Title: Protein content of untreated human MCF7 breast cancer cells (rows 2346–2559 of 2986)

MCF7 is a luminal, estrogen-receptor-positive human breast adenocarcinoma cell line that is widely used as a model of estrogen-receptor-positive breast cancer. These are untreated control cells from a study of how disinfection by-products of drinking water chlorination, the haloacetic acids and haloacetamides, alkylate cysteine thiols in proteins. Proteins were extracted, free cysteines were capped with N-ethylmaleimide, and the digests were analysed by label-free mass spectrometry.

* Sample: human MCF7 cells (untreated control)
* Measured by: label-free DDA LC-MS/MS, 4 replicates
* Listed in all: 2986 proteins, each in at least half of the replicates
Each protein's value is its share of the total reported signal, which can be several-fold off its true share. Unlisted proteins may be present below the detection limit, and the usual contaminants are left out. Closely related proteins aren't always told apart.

gene	protein_id	name	amount (ppm)	seen_in
KRR1	Q13601	KRR1 small subunit processome component homolog	8.5	3/4
MAPT	P10636	Microtubule-associated protein tau	8.5	3/4
YBX2	Q9Y2T7	Y-box-binding protein 2	8.5	4/4
GRK2	P25098	Beta-adrenergic receptor kinase 1	8.5	3/4
PAPOLA/PAPOLB	P51003	Poly(A) polymerase alpha	8.5	4/4
PDE12	Q6L8Q7	2',5'-phosphodiesterase 12	8.5	4/4
TOX4/TOX/TOX3	O94842	TOX high mobility group box family member 4	8.4	3/4
LNPEP	Q9UIQ6	Leucyl-cystinyl aminopeptidase	8.4	3/4
TRAPPC2L	Q9UL33	Trafficking protein particle complex subunit 2-like protein	8.3	4/4
SNAPIN	O95295	SNARE-associated protein Snapin	8.3	3/4
ATG3	Q9NT62	Ubiquitin-like-conjugating enzyme ATG3	8.3	4/4
ARID1A	O14497	AT-rich interactive domain-containing protein 1A	8.3	3/4
WDR55	Q9H6Y2	WD repeat-containing protein 55	8.3	4/4
ZKSCAN1	P17029	Zinc finger protein with KRAB and SCAN domains 1	8.3	3/4
VPS26B	Q4G0F5	Vacuolar protein sorting-associated protein 26B	8.3	4/4
LLPH	Q9BRT6	Protein LLP homolog	8.3	2/4
ECE1	P42892	Endothelin-converting enzyme 1	8.2	4/4
PXN	P49023	Paxillin	8.2	4/4
FMR1	Q06787	Fragile X messenger ribonucleoprotein 1	8.2	4/4
LYPLAL1	Q5VWZ2	Lysophospholipase-like protein 1	8.1	3/4
GALNS	P34059	N-acetylgalactosamine-6-sulfatase	8.1	4/4
PRKRIP1	Q9H875	PRKR-interacting protein 1	8.1	4/4
MMTAG2	Q9BU76	Multiple myeloma tumor-associated protein 2	8	3/4
POLD2	P49005	DNA polymerase delta subunit 2	8	3/4
NUP155	O75694	Nuclear pore complex protein Nup155	8	3/4
SPAG9	O60271	C-Jun-amino-terminal kinase-interacting protein 4	8	3/4
SWAP70	Q9UH65	Switch-associated protein 70	8	4/4
CAPN2	P17655	Calpain-2 catalytic subunit	8	4/4
CD151	P48509	CD151 antigen	8	4/4
GALC	P54803	Galactocerebrosidase	8	4/4
VAMP7	P51809	Vesicle-associated membrane protein 7	7.9	4/4
MANBA	O00462	Beta-mannosidase	7.9	4/4
CASP6	P55212	Caspase-6	7.9	4/4
SEPHS2	Q99611	Selenide, water dikinase 2	7.9	3/4
CHCHD3	Q9NX63	MICOS complex subunit MIC19	7.9	4/4
NSUN5	Q96P11	28S rRNA (cytosine-C(5))-methyltransferase	7.9	3/4
ZPR1	O75312	Zinc finger protein ZPR1	7.9	4/4
CHORDC1	Q9UHD1	Cysteine and histidine-rich domain-containing protein 1	7.9	4/4
RMND1	Q9NWS8	Required for meiotic nuclear division protein 1 homolog	7.9	3/4
STK10	O94804	Serine/threonine-protein kinase 10	7.9	3/4
SEC11A	P67812	Signal peptidase complex catalytic subunit SEC11A	7.9	3/4
RAB8A	P61006	Ras-related protein Rab-8A	7.9	3/4
NEMF	O60524	Ribosome quality control complex subunit NEMF	7.9	4/4
DDX56	Q9NY93	Probable ATP-dependent RNA helicase DDX56	7.8	4/4
GOLGA3	Q08378	Golgin subfamily A member 3	7.8	3/4
NCEH1	Q6PIU2	Neutral cholesterol ester hydrolase 1	7.8	4/4
C5orf22	Q49AR2	UPF0489 protein C5orf22	7.8	3/4
FUNDC2	Q9BWH2	FUN14 domain-containing protein 2	7.7	4/4
MRPL19	P49406	Large ribosomal subunit protein bL19m	7.7	4/4
TIA1	P31483	Cytotoxic granule associated RNA binding protein TIA1	7.7	3/4
MAX	P61244	Protein max	7.7	4/4
SCAMP3	O14828	Secretory carrier-associated membrane protein 3	7.7	4/4
DLG3	Q92796	Disks large homolog 3	7.7	3/4
HDDC3	Q8N4P3	Guanosine-3',5'-bis(diphosphate) 3'-pyrophosphohydrolase MESH1	7.7	3/4
LACTB2	Q53H82	Endoribonuclease LACTB2	7.6	3/4
PTCD3	Q96EY7	Small ribosomal subunit protein mS39	7.6	3/4
UBE2V2	Q15819	Ubiquitin-conjugating enzyme E2 variant 2	7.6	4/4
PPP4R2	Q9NY27	Serine/threonine-protein phosphatase 4 regulatory subunit 2	7.6	3/4
KRI1	Q8N9T8	Protein KRI1 homolog	7.5	4/4
SEC24B	O95487	Protein transport protein Sec24B	7.5	4/4
SLC27A4	Q6P1M0	Long-chain fatty acid transport protein 4	7.5	3/4
ACSL1	P33121	Long-chain-fatty-acid--CoA ligase 1	7.5	4/4
DHX29	Q7Z478	ATP-dependent RNA helicase DHX29	7.5	4/4
DBR1	Q9UK59	Lariat debranching enzyme	7.5	3/4
MRPL3	P09001	Large ribosomal subunit protein uL3m	7.5	2/4
FECH	P22830	Ferrochelatase, mitochondrial	7.5	4/4
UQCC1	Q9NVA1	Ubiquinol-cytochrome c reductase complex assembly factor 1	7.5	4/4
CLPX	O76031	ATP-dependent clpX-like chaperone, mitochondrial	7.4	4/4
PHF2	O75151	Lysine-specific demethylase PHF2	7.4	4/4
MRPS31	Q92665	Small ribosomal subunit protein mS31	7.4	4/4
SCAF4	O95104	SR-related and CTD-associated factor 4	7.4	3/4
SLC25A10	Q9UBX3	Mitochondrial dicarboxylate carrier	7.4	3/4
MRPS23	Q9Y3D9	Small ribosomal subunit protein mS23	7.4	3/4
EML3	Q32P44	Echinoderm microtubule-associated protein-like 3	7.3	4/4
SCARB1	Q8WTV0	Scavenger receptor class B member 1	7.3	2/4
SOD2	P04179	Superoxide dismutase [Mn], mitochondrial	7.3	3/4
LSM14A	Q8ND56	Protein LSM14 homolog A	7.3	3/4
OGT	O15294	UDP-N-acetylglucosamine--peptide N-acetylglucosaminyltransferase 110 kDa subunit	7.3	3/4
DNAJC10	Q8IXB1	DnaJ homolog subfamily C member 10	7.2	3/4
PBXIP1	Q96AQ6	Pre-B-cell leukemia transcription factor-interacting protein 1	7.2	3/4
ASPSCR1	Q9BZE9	Tether containing UBX domain for GLUT4	7.2	4/4
NOP14	P78316	Nucleolar protein 14	7.2	4/4
BSPRY	Q5W0U4	B box and SPRY domain-containing protein	7.2	3/4
ARID2	Q68CP9	AT-rich interactive domain-containing protein 2	7.2	4/4
B2M	P61769	Beta-2-microglobulin	7.2	2/4
RPRD2	Q5VT52	Regulation of nuclear pre-mRNA domain-containing protein 2	7.2	3/4
DHRS7	Q9Y394	Dehydrogenase/reductase SDR family member 7	7.2	3/4
EIF4E2	O60573	Eukaryotic translation initiation factor 4E type 2	7.2	3/4
TLK2	Q86UE8	Serine/threonine-protein kinase tousled-like 2	7.1	2/4
RRP15	Q9Y3B9	RRP15-like protein	7.1	4/4
ERLEC1	Q96DZ1	Endoplasmic reticulum lectin 1	7.1	3/4
MBD2	Q9UBB5	Methyl-CpG-binding domain protein 2	7.1	3/4
UTP3	Q9NQZ2	Something about silencing protein 10	7.1	3/4
POLR2G	P62487	DNA-directed RNA polymerase II subunit RPB7	7.1	4/4
SMARCC1	Q92922	SWI/SNF complex subunit SMARCC1	7	4/4
THUMPD3	Q9BV44	tRNA (guanine(6)-N(2))-methyltransferase THUMP3	7	3/4
ITPRID2	P28290	Protein ITPRID2	7	4/4
FUT8	Q9BYC5	Alpha-(1,6)-fucosyltransferase	7	4/4
ACY1	Q03154	Aminoacylase-1	7	4/4
TOM1L2	Q6ZVM7	TOM1-like protein 2	7	2/4
PUM3	Q15397	Pumilio homolog 3	7	3/4
TNPO3	Q9Y5L0	Transportin-3	6.9	2/4
WRNIP1	Q96S55	ATPase WRNIP1	6.9	3/4
SPTLC1	O15269	Serine palmitoyltransferase 1	6.9	3/4
P4HA2	O15460	Prolyl 4-hydroxylase subunit alpha-2	6.9	3/4
BRD4	O60885	Bromodomain-containing protein 4	6.9	3/4
PTPRK	Q15262	Receptor-type tyrosine-protein phosphatase kappa	6.9	4/4
NOC2L	Q9Y3T9	Nucleolar complex protein 2 homolog	6.9	4/4
HNMT	P50135	Histamine N-methyltransferase	6.9	4/4
ITPA	Q9BY32	Inosine triphosphate pyrophosphatase	6.8	3/4
BAIAP2	Q9UQB8	BAR/IMD domain-containing adapter protein 2	6.8	3/4
DCTN3	O75935	Dynactin subunit 3	6.8	3/4
CSNK1D/CSNK1E	P48730	Casein kinase I isoform delta	6.7	3/4
COQ9	O75208	Ubiquinone biosynthesis protein COQ9, mitochondrial	6.7	4/4
RABIF	P47224	Guanine nucleotide exchange factor MSS4	6.7	4/4
C11orf68	Q9H3H3	UPF0696 protein C11orf68	6.7	3/4
CPSF3	Q9UKF6	Cleavage and polyadenylation specificity factor subunit 3	6.7	3/4
BPTF	Q12830	Nucleosome-remodeling factor subunit BPTF	6.7	4/4
SURF6	O75683	Surfeit locus protein 6	6.7	3/4
SUDS3	Q9H7L9	Sin3 histone deacetylase corepressor complex component SDS3	6.7	3/4
MFF	Q9GZY8	Mitochondrial fission factor	6.7	2/4
NTMT1	Q9BV86	N-terminal Xaa-Pro-Lys N-methyltransferase 1	6.7	4/4
INTS3	Q68E01	Integrator complex subunit 3	6.6	4/4
LSM12	Q3MHD2	Protein LSM12	6.6	3/4
CORO1A	P31146	Coronin-1A	6.6	3/4
TBL3	Q12788	Transducin beta-like protein 3	6.6	3/4
PSMG4	Q5JS54	Proteasome assembly chaperone 4	6.6	4/4
TRAPPC3	O43617	Trafficking protein particle complex subunit 3	6.5	3/4
ACSF3	Q4G176	Malonate--CoA ligase ACSF3, mitochondrial	6.5	3/4
POLE4	Q9NR33	DNA polymerase epsilon subunit 4	6.5	2/4
WDR3	Q9UNX4	WD repeat-containing protein 3	6.5	4/4
HSD17B8	Q92506	(3R)-3-hydroxyacyl-CoA dehydrogenase	6.5	4/4
IRS1	P35568	Insulin receptor substrate 1	6.5	3/4
IPO9	Q96P70	Importin-9	6.5	3/4
MIA2	Q96PC5	Melanoma inhibitory activity protein 2	6.4	2/4
RHOT2	Q8IXI1	Mitochondrial Rho GTPase 2	6.4	4/4
CROT	Q9UKG9	Peroxisomal carnitine O-octanoyltransferase	6.4	4/4
AUH	Q13825	Methylglutaconyl-CoA hydratase, mitochondrial	6.4	4/4
RUFY1	Q96T51	RUN and FYVE domain-containing protein 1	6.4	3/4
EXOSC8	Q96B26	Exosome complex component RRP43	6.4	2/4
BRCC3	P46736	Lys-63-specific deubiquitinase BRCC36	6.3	3/4
PSMG3	Q9BT73	Proteasome assembly chaperone 3	6.3	3/4
GTPBP1	O00178	GTP-binding protein 1	6.3	2/4
KLHDC4	Q8TBB5	Kelch domain-containing protein 4	6.3	3/4
ATP6V1F	Q16864	V-type proton ATPase subunit F	6.3	3/4
CUL2	Q13617	Cullin-2	6.2	4/4
TLE3	Q04726	Transducin-like enhancer protein 3	6.2	4/4
USP15	Q9Y4E8	Ubiquitin carboxyl-terminal hydrolase 15	6.2	4/4
SPINT1	O43278	Kunitz-type protease inhibitor 1	6.2	4/4
RTF1	Q92541	RNA polymerase-associated protein RTF1 homolog	6.2	3/4
BICD2	Q8TD16	Protein bicaudal D homolog 2	6.2	3/4
DHODH	Q02127	Dihydroorotate dehydrogenase (quinone), mitochondrial	6.2	3/4
KIF23	Q02241	Kinesin-like protein KIF23	6.2	4/4
BAG1	Q99933	BAG family molecular chaperone regulator 1	6.2	4/4
CDK2	P24941	Cyclin-dependent kinase 2	6.2	3/4
KNOP1	Q1ED39	Lysine-rich nucleolar protein 1	6.2	3/4
SHC1	P29353	SHC-transforming protein 1	6.2	4/4
GATAD2B	Q8WXI9	Transcriptional repressor p66-beta	6.2	4/4
CDC42BPB	Q9Y5S2	Serine/threonine-protein kinase MRCK beta	6.1	4/4
RMDN3	Q96TC7	Regulator of microtubule dynamics protein 3	6.1	4/4
GSK3A	P49840	Glycogen synthase kinase-3 alpha	6.1	4/4
ATRX	P46100	Transcriptional regulator ATRX	6.1	3/4
TBC1D10B	Q4KMP7	TBC1 domain family member 10B	6.1	3/4
IGBP1	P78318	Immunoglobulin-binding protein 1	6.1	4/4
C11orf98	E9PRG8	Uncharacterized protein C11orf98	6.1	2/4
MRPS10	P82664	Small ribosomal subunit protein uS10m	6	4/4
CGGBP1	Q9UFW8	CGG triplet repeat-binding protein 1	6	3/4
MYO1B	O43795	Unconventional myosin-Ib	6	3/4
PPIG	Q13427	Peptidyl-prolyl cis-trans isomerase G	6	3/4
LCMT1	Q9UIC8	Leucine carboxyl methyltransferase 1	6	4/4
MRPS6	P82932	Small ribosomal subunit protein bS6m	6	4/4
HSD17B12	Q53GQ0	Very-long-chain 3-oxoacyl-CoA reductase	6	4/4
HACL1	Q9UJ83	2-hydroxyacyl-CoA lyase 1	6	4/4
HSF1	Q00613	Heat shock factor protein 1	6	4/4
ATXN2	Q99700	Ataxin-2	5.9	3/4
MRPS34	P82930	Small ribosomal subunit protein mS34	5.9	4/4
PDHX	O00330	Pyruvate dehydrogenase protein X component, mitochondrial	5.9	2/4
EHD4	Q9H223	EH domain-containing protein 4	5.9	3/4
MDC1	Q14676	Mediator of DNA damage checkpoint protein 1	5.9	4/4
OSTF1	Q92882	Osteoclast-stimulating factor 1	5.9	2/4
NCLN	Q969V3	BOS complex subunit NCLN	5.9	4/4
LEMD3	Q9Y2U8	Inner nuclear membrane protein Man1	5.9	3/4
SPAG7	O75391	Sperm-associated antigen 7	5.9	4/4
MRPL1	Q9BYD6	Large ribosomal subunit protein uL1m	5.9	2/4
SIRT5	Q9NXA8	NAD-dependent protein deacylase sirtuin-5, mitochondrial	5.8	4/4
STC2	O76061	Stanniocalcin-2	5.8	3/4
GNG5	P63218	Guanine nucleotide-binding protein G(I)/G(S)/G(O) subunit gamma-5	5.8	3/4
ARL6IP4	Q66PJ3	ADP-ribosylation factor-like protein 6-interacting protein 4	5.8	4/4
THOC1	Q96FV9	THO complex subunit 1	5.8	3/4
TIMM8B	Q9Y5J9	Mitochondrial import inner membrane translocase subunit Tim8 B	5.8	3/4
GATA3	P23771	Trans-acting T-cell-specific transcription factor GATA-3	5.8	4/4
TRMT10C	Q7L0Y3	tRNA methyltransferase 10 homolog C	5.7	3/4
ARGLU1	Q9NWB6	Arginine and glutamate-rich protein 1	5.7	2/4
MBNL1/MBNL3/MBNL2	Q9NR56	Muscleblind-like protein 1	5.7	4/4
BRI3BP	Q8WY22	BRI3-binding protein	5.7	2/4
AP3S1	Q92572	AP-3 complex subunit sigma-1	5.7	4/4
ENDOG	Q14249	Endonuclease G, mitochondrial	5.7	4/4
ATXN3	P54252	Ataxin-3	5.7	4/4
SMC6	Q96SB8	Structural maintenance of chromosomes protein 6	5.7	4/4
EXOC2	Q96KP1	Exocyst complex component 2	5.7	3/4
EXOSC7	Q15024	Exosome complex component RRP42	5.6	2/4
NR2F2	P24468	COUP transcription factor 2	5.6	4/4
ITGA3	P26006	Integrin alpha-3	5.6	2/4
DCTD	P32321	Deoxycytidylate deaminase	5.6	3/4
LARP4	Q71RC2	La-related protein 4	5.6	2/4
GHITM	Q9H3K2	Growth hormone-inducible transmembrane protein	5.6	3/4
MRI1	Q9BV20	Methylthioribose-1-phosphate isomerase	5.6	3/4
PCYOX1L	Q8NBM8	Prenylcysteine oxidase 1-like	5.6	3/4
RPL7L1	Q6DKI1	Ribosomal protein uL30-like	5.5	2/4
ITPK1	Q13572	Inositol-tetrakisphosphate 1-kinase	5.5	4/4
DNAJC2	Q99543	DnaJ homolog subfamily C member 2	5.5	3/4
WTAP	Q15007	Pre-mRNA-splicing regulator WTAP	5.5	4/4
STX17	P56962	Syntaxin-17	5.5	3/4
PAK1IP1	Q9NWT1	p21-activated protein kinase-interacting protein 1	5.5	3/4